# Pir Pirin in Rattus norvegicus [Q5M827]

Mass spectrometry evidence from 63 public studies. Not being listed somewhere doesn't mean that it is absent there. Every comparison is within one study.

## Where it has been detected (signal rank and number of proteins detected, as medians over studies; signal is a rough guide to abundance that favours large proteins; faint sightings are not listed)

* INS-1 cells | #560 of 5000 (1 study)
* PC12 cells | #660 of 3600 (3 studies, 440 to 920)
* cultured neuronal cells | #910 of 6300 (1 study)
* bronchoalveolar lavage fluid | #380 of 1100 (1 study)
* INS-1E cells | #1100 of 6300 (2 studies, 930 to 1300)
* lateral septum | #970 of 3800 (1 study)
* ovary | #910 of 2400 (1 study)
* INS-1 832/13 cells | #1100 of 3200 (1 study)
* spinal cord | #1600 of 5500 (4 studies, 1400 to 1600)
* C6 cells | #800 of 1300 (1 study)
* lung | #1700 of 5100 (3 studies, 1300 to 1900)
* trigeminal ganglion | #1700 of 4800 (1 study)
* neurointermediate lobe of pituitary | #2100 of 7400 (2 studies)
* heart | #1600 of 4100 (8 studies, middle half 1200 to 2100)
* cardiac fibroblasts | #1300 of 2800 (1 study)
* liver | #1600 of 3700 (7 studies, 1400 to 2200)
* colon | #1100 of 1800 (1 study)
* skeletal muscle | #1100 of 1700 (1 study)
* NR8383 cells | #2100 of 6000 (1 study)
* right atrium | #2100 of 5700 (1 study)
* frontal cortex | #2100 of 5800 (2 studies, 2000 to 2200)
* left atrium | #2100 of 5600 (1 study)
* cardiomyocyte-neuron co-culture | #1400 of 2500 (1 study)
* heart primordium | #2400 of 7200 (1 study)
* cardiomyocytes | #1900 of 4200 (2 studies, 1900 to 2000)
* left ventricle | #2200 of 5400 (1 study)
* glomerulus | #2400 of 6200 (1 study)
* heart left ventricle | #1800 of 3300 (2 studies, 1300 to 2300)
* primary hepatocytes | #1500 of 2200 (1 study)
* right ventricle | #2300 of 5300 (1 study)
* spleen | #1700 of 2600 (1 study)
* cortical neurons | #2400 of 4700 (1 study)
* testis | #1900 of 2900 (3 studies, 1500 to 2800)
* cerebral cortex | #2300 of 3900 (1 study)
* bone marrow mesenchymal stromal cells | #3100 of 7300 (1 study)
* primitive heart tube | #3100 of 7100 (1 study)
* oligodendrocyte precursor cells | #2200 of 3400 (1 study)
* cerebellar white matter | #2700 of 4900 (1 study)
* brain | #2400 of 3900 (3 studies, 1700 to 2900)
* hippocampus | #2800 of 4800 (5 studies, 2200 to 3800)
* kidney | #3500 of 7300 (3 studies, 2800 to 4100)
* medial amygdala | #2800 of 4500 (1 study)
* kidney tubules | #3700 of 5900 (1 study)

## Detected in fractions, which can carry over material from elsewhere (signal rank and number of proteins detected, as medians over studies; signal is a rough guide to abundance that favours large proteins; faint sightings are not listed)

* cultured neuronal cells, culture medium | #410 of 2900 (1 study)
* INS-1E cells, cytoplasm | #690 of 6800 (1 study)
* PC12 cells, culture medium | #570 of 1900 (1 study)

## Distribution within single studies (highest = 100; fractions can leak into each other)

* lung 100, kidney 49, testis 48, skeletal muscle 29
* fractions of INS-1E cells: cytoplasm 100, whole 33, nucleus 2, membranes 1

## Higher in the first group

* Rbm20 knockout vs wild type, in ventricular heart tissue of 3-week-old rats: 1.7× (n=8)
* low-dose disulfiram vs control diet, in liver of adult male Sprague-Dawley rats fed a standard diet: 1.9× (n=8)
* high-dose disulfiram vs control diet, in liver of adult male Sprague-Dawley rats fed a standard diet: 2.4× (n=8)

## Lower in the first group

* bile acid diet (1% w/w, 10 days) vs control diet, in colonic epithelial cells isolated from male Wistar Munich rats: 1.4× (n=5)

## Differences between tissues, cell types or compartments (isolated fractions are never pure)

* cardiac fibroblasts vs cardiomyocytes, in Rattus norvegicus: 1.9× higher (n=3)
* cytoplasm vs total lysate, in Rattus norvegicus INS-1E cells: 2.2× higher (n=3)
* membrane fraction vs total lysate, in Rattus norvegicus INS-1E cells: 45× lower (n=3)
* nucleus vs total lysate, in Rattus norvegicus INS-1E cells: 19× lower (n=3)
* kidney vs lung, in Rattus norvegicus: 2.6× lower (n=8, technical repeats)
* tubules vs glomeruli, after ex vivo perifusion, in Rattus norvegicus: 3.5× lower (n=3)
* lung vs kidney, in Rattus norvegicus: 1.9× higher (n=4)
* testis vs liver, both fresh frozen, in Rattus norvegicus: 2.9× higher (n=4)